Myh14 Myosin heavy chain 14, Rattus norvegicus

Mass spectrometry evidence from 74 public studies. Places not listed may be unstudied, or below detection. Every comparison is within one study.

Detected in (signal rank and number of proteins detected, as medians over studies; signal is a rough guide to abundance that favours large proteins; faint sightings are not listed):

neurointermediate lobe of pituitary — no. 140 of 7400 (2 studies, 100 to 180)
colon — no. 100 of 1800 (1 study)
trigeminal ganglion — no. 570 of 4800 (1 study)
lung — no. 790 of 7600 (2 studies, 240 to 1300)
heart — no. 620 of 4200 (9 studies, middle half 490 to 1100)
oligodendrocyte precursor cells — no. 600 of 3400 (1 study)
INS-1 cells — no. 750 of 5000 (1 study)
heart left ventricle — no. 650 of 3300 (4 studies, 210 to 1100)
cerebellar white matter — no. 970 of 4900 (1 study)
nucleus accumbens — no. 1100 of 5900 (2 studies, 970 to 1200)
heart primordium — no. 1200 of 7200 (1 study)
hippocampus — no. 940 of 4400 (7 studies, 300 to 1500)
kidney — no. 1300 of 7300 (3 studies, 910 to 1800)
astrocytes — no. 720 of 2200 (2 studies, 510 to 930)
bronchoalveolar lavage fluid — no. 530 of 1100 (1 study)
prostate — no. 1000 of 3900 (1 study)
primary hepatocytes — no. 760 of 2200 (1 study)
RCS cells — no. 960 of 3400 (1 study)
primitive heart tube — no. 1400 of 7100 (1 study)
submandibular gland — no. 1100 of 4700 (1 study)
ependymal cells — no. 570 of 1100 (1 study)
cardiac fibroblasts — no. 900 of 2800 (1 study)
atrial cardiomyocytes — no. 1200 of 4400 (1 study)
cerebellum molecular layer — no. 1300 of 5100 (1 study)
Sertoli cells — no. 1200 of 4400 (1 study)
PC12 cells — no. 1100 of 3700 (2 studies, 890 to 1400)
liver microtissues — no. 560 of 880 (1 study)
frontal cortex — no. 1600 of 6700 (1 study)
medial prefrontal cortex — no. 1300 of 4500 (1 study)
spinal cord — no. 1600 of 6700 (2 studies, 300 to 2900)
glomerulus — no. 1600 of 6200 (1 study)
cardiomyocytes — no. 1300 of 4000 (3 studies, 690 to 1600)
NR8383 cells — no. 1700 of 6000 (1 study)
skeletal muscle — no. 1300 of 3400 (1 study)
INS-1E cells — no. 2000 of 6300 (2 studies, 1400 to 2600)
spinal dorsal horn — no. 1000 of 1700 (1 study)
bone marrow mesenchymal stromal cells — no. 2200 of 7300 (1 study)
liver — no. 1700 of 3700 (5 studies, 720 to 2700)
cochlea — no. 1300 of 2000 (1 study)
R28 cells — no. 1900 of 4200 (1 study)
cortical neurons — no. 2000 of 4700 (1 study)
cultured neuronal cells — no. 2500 of 6300 (1 study)
kidney tubules — no. 2400 of 5900 (1 study)
brain — no. 2100 of 3900 (3 studies, 1700 to 2300)
neocortex — no. 1900 of 3300 (1 study)
cerebral cortex — no. 2100 of 3900 (1 study)
cardiomyocyte-neuron co-culture — no. 1700 of 2500 (1 study)
medial amygdala — no. 2300 of 4500 (1 study)
right atrium — no. 2900 of 5700 (1 study)
left atrium — no. 2800 of 5600 (1 study)
right ventricle — no. 3100 of 5300 (1 study)
testis — no. 3700 of 5600 (1 study)

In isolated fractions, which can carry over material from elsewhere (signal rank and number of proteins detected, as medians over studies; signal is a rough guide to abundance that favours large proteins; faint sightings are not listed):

frontal cortex, synaptosomes — no. 1300 of 6700 (1 study)
INS-1E cells, cytoplasm — no. 1400 of 6800 (1 study)

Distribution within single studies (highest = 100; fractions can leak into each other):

lung 100, kidney 18, skeletal muscle 14, testis 3
fractions of INS-1E cells: cytoplasm 100, whole 41, nucleus 22, membranes 6

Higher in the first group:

primary cells from DMBA-induced mammary tumours of female Wistar rats, expanded in culture | 3D spheroid culture vs 2D monolayer culture | 5.9-fold (n=5)

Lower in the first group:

primary rat hepatocytes in culture | 2 µM tebufenpyrad (24 h) vs DMSO solvent control | 9.7-fold (n=3)

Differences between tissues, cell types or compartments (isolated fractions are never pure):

Rattus norvegicus brain | synaptic vesicle fraction vs synaptosome fraction | 3.4-fold lower (n=3)
Rattus norvegicus | C6 glioma cells vs astrocytes | quantified only in Astrocytes alone (n=11)
Rattus norvegicus | cardiac fibroblasts vs cardiomyocytes | 1.8-fold higher (n=3)
femoral bone tissue of rats | defect callus with scaffold vs contralateral bone, diabetic rats, 21 days | 1.8-fold lower (n=4)
Rattus norvegicus INS-1E cells | cytoplasm vs total lysate | 1.9-fold higher (n=3)
Rattus norvegicus INS-1E cells | membrane fraction vs total lysate | 8-fold lower (n=3)
Rattus norvegicus INS-1E cells | nucleus vs total lysate | 2-fold lower (n=3)
Rattus norvegicus | lung vs kidney | 5.2-fold higher (n=4)
Rattus norvegicus | testis vs kidney | 5.3-fold lower (n=4)